**Danio rerio Chromodomain helicase DNA-binding protein 4b (chd4b)**

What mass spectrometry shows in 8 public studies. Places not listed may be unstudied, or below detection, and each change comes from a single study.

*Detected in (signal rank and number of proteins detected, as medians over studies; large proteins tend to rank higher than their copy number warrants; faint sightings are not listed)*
larva | #980 of 6000 (1 study)
heart | #480 of 1200 (1 study)
embryo | #1600 of 5700 (2 studies, 1400 to 1700)
PAC2 cells | #1800 of 6400 (1 study)
larval trunk | #2100 of 5700 (1 study)
liver | #3200 of 5200 (1 study)
atrium | #3300 of 5300 (1 study)
ventricle | #3300 of 5000 (1 study)